LDBPK_110150, Uncharacterized protein in Leishmania donovani [E9BAK3]

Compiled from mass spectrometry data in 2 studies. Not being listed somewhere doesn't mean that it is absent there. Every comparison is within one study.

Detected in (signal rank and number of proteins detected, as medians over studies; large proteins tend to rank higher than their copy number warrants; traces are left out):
axenic amastigotes [#950 of 2500 (1 study)]
cultured cells [#3400 of 5800 (2 studies, 3300 to 3600)]

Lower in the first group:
Leishmania donovani ornithine decarboxylase deletion (del-odc) promastigotes; 24 h putrescine starvation vs putrescine-supplemented 0 h: 1.5-fold (n=3)
Leishmania donovani ornithine decarboxylase deletion (del-odc) promastigotes; 48 h putrescine starvation vs putrescine-supplemented 0 h: 1.7-fold (n=3)
Leishmania donovani spermidine synthase deletion (del-spdsyn) promastigotes; 48 h spermidine starvation vs spermidine-supplemented 0 h: 1.5-fold (n=3)